# nagZ – Beta-hexosaminidase in Pseudomonas aeruginosa

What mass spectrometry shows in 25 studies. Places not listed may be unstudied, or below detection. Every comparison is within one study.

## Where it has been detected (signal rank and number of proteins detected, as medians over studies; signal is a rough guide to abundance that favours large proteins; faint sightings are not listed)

cultured cells	rank 770 of 2600 (20 studies, middle half 560 to 910)
cultured cells (Pseudomonas aeruginosa with Pseudomonas phage WCHPA-P1)	rank 1200 of 3400 (1 study)
cultured cells (Pseudomonas aeruginosa with Pseudomonas phage phiKZ)	rank 1200 of 3000 (2 studies, 820 to 1600)
intracellular in epithelial cells (Pseudomonas aeruginosa with Homo sapiens)	rank 1500 of 4200 (1 study)

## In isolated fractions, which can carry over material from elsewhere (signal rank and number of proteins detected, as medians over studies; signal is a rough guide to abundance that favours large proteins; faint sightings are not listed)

cultured cells, soluble fraction	rank 650 of 2200 (1 study)
cultured cells, membranes	rank 1100 of 3600 (1 study)

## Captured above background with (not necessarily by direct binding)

heme probe IW39 vs DMSO, cells grown in minimal medium [probe-labelled, biotin-enriched proteins from Pseudomonas aeruginosa PAO1 cells]: 2.6× (n=4)